**Rattus norvegicus Osbp (Oxysterol-binding protein)**

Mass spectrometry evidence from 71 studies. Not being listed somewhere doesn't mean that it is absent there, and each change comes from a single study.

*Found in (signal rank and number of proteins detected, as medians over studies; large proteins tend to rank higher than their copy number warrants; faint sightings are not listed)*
* neurointermediate lobe of pituitary | no. 540 of 7400 (2 studies, 540 to 550)
* INS-1E cells | no. 670 of 6300 (2 studies, 540 to 800)
* INS-1 cells | no. 820 of 5000 (1 study)
* prostate | no. 750 of 3900 (1 study)
* submandibular gland | no. 880 of 4700 (1 study)
* cultured neuronal cells | no. 1000 of 6300 (1 study)
* left atrium | no. 1100 of 5600 (1 study)
* right ventricle | no. 1100 of 5300 (1 study)
* Sertoli cells | no. 1000 of 4400 (1 study)
* right atrium | no. 1200 of 5700 (1 study)
* kidney | no. 1400 of 7300 (3 studies, 1100 to 1800)
* left ventricle | no. 1300 of 5400 (1 study)
* NR8383 cells | no. 1400 of 6000 (1 study)
* primitive heart tube | no. 1500 of 7100 (1 study)
* cardiomyocytes | no. 1100 of 4000 (3 studies, 790 to 2200)
* R28 cells | no. 1200 of 4200 (1 study)
* hippocampus | no. 1200 of 4400 (9 studies, middle half 1100 to 1800)
* spermatocytes | no. 1200 of 4300 (1 study)
* spermatids | no. 1200 of 4200 (1 study)
* PC12 cells | no. 1200 of 3700 (2 studies, 820 to 1500)
* nucleus accumbens | no. 1500 of 5900 (2 studies, 1200 to 1800)
* lung | no. 1700 of 7600 (2 studies, 1700 to 1800)
* thymus | no. 1300 of 3800 (1 study)
* medial prefrontal cortex | no. 1400 of 4500 (1 study)
* spinal cord | no. 1800 of 6700 (2 studies, 1500 to 2100)
* astrocytes | no. 1300 of 3700 (1 study)
* skeletal muscle | no. 1300 of 3400 (1 study)
* cortical neurons | no. 1600 of 4700 (1 study)
* cerebellar white matter | no. 1600 of 4900 (1 study)
* frontal cortex | no. 1800 of 5800 (2 studies, 1400 to 2200)
* cardiac fibroblasts | no. 1300 of 2800 (1 study)
* testis | no. 1800 of 5600 (1 study)
* cerebellum molecular layer | no. 1700 of 5100 (1 study)
* heart | no. 1600 of 4400 (7 studies, 760 to 2100)
* heart left ventricle | no. 1400 of 3300 (4 studies, 730 to 1800)
* brain | no. 1500 of 3600 (4 studies, 720 to 1900)
* medial amygdala | no. 1700 of 4500 (1 study)
* ovary | no. 1300 of 2400 (1 study)
* trigeminal ganglion | no. 1800 of 4800 (1 study)
* cerebral cortex | no. 1700 of 3900 (1 study)
* neocortex | no. 1500 of 3300 (1 study)
* bone marrow mesenchymal stromal cells | no. 2300 of 7300 (1 study)
* liver | no. 1700 of 3900 (6 studies, 840 to 1900)
* heart primordium | no. 2500 of 7200 (1 study)
* urine | no. 1300 of 1900 (1 study)
* cardiomyocyte-neuron co-culture | no. 1500 of 2500 (1 study)
* RCS cells | no. 1800 of 3400 (1 study)
* kidney tubules | no. 2600 of 5900 (1 study)
* glomerulus | no. 2800 of 6200 (1 study)
* oligodendrocyte precursor cells | no. 2200 of 3400 (1 study)

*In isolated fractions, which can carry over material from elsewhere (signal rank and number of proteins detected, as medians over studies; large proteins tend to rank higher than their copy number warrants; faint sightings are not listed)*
* INS-1E cells, cytoplasm | no. 300 of 6800 (1 study)
* INS-1E cells, membranes | no. 1500 of 9300 (1 study)
* frontal cortex, synaptosomes | no. 1600 of 6700 (1 study)
* liver, microsomes | no. 1500 of 5400 (1 study)
* L6 myoblasts, membranes | no. 1700 of 6200 (1 study)

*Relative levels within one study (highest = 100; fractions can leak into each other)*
* fractions of INS-1E cells: cytoplasm 100, whole 25, membranes 11, nucleus 2

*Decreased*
* neonatal rat ventricular myocytes in culture; Tbx18 transduction vs GFP transduction: 1.4-fold (n=5)

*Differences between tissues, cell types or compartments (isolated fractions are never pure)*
* Rattus norvegicus INS-1E cells; cytoplasm vs total lysate: 2.9-fold higher (n=3)
* Rattus norvegicus INS-1E cells; membrane fraction vs total lysate: 2.7-fold lower (n=3)
* Rattus norvegicus INS-1E cells; nucleus vs total lysate: 10-fold lower (n=3)

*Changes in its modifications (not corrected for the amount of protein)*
* S210 phosphorylation (D4A9D8): differentiated rat L6 myotubes; hyperosmotic stress vs untreated: 1.8-fold higher (n=3)
* S254 phosphorylation (D4A9D8): differentiated rat L6 myotubes; hyperosmotic stress vs untreated: 2.5-fold lower (n=3)
* S261 phosphorylation (D4A9D8): differentiated rat L6 myotubes; hyperosmotic stress vs untreated: 1.8-fold higher (n=3)
* S264 phosphorylation (D4A9D8): differentiated rat L6 myotubes; hyperosmotic stress vs untreated: 2.6-fold higher (n=3)
* T252 phosphorylation (D4A9D8): differentiated rat L6 myotubes; hyperosmotic stress vs untreated: 4.8-fold lower (n=3)